Title: BP2616 (ABC transport protein, periplasmic component OS), Bordetella pertussis

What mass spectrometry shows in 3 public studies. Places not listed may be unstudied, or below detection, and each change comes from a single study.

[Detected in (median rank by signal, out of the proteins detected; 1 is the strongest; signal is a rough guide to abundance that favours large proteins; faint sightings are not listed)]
cultured cells: rank 720 of 1900 (2 studies, 520 to 910)

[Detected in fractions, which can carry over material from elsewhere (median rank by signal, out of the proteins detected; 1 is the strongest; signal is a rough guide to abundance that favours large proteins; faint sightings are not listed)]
cultured cells, culture medium: rank 140 of 710 (1 study)

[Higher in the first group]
TCA-precipitated culture supernatant of Bordetella pertussis Tohama I grown in Stainer-Scholte medium | JN1 rplN 5'-UTR mutant vs wild type | 1.6x (n=3)

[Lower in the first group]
Bordetella pertussis Tohama I cultured in Steiner-Scholte medium | iron-depleted vs iron-replete medium, hfq mutant | 1.8x (n=4)